**Glycine max LOC100785157 Thioredoxin domain-containing protein**

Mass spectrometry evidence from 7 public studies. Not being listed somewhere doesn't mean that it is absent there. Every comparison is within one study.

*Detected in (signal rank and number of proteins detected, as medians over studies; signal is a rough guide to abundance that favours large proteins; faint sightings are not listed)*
  alternative protein food — no. 370 of 4300 (1 study)
  tofu — no. 290 of 1300 (1 study)
  seed — no. 470 of 3500 (1 study)
  leaf — no. 1000 of 4500 (2 studies, 980 to 1100)
  radicle — no. 950 of 3100 (1 study)
  root — no. 1500 of 5500 (1 study)